## Rplp2, Large ribosomal subunit protein P2 in Cricetulus griseus [G3I3H2]

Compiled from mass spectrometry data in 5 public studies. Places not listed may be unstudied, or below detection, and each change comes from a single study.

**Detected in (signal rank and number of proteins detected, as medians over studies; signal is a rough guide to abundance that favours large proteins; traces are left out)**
- CHO-K1GS cells  rank 39 of 4700 (1 study)
- CHO-K1 cells  rank 110 of 3700 (4 studies, 32 to 400)

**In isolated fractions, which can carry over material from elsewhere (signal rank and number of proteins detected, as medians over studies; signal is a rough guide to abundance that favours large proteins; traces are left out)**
- CHO cells, culture medium  rank 74 of 1400 (1 study)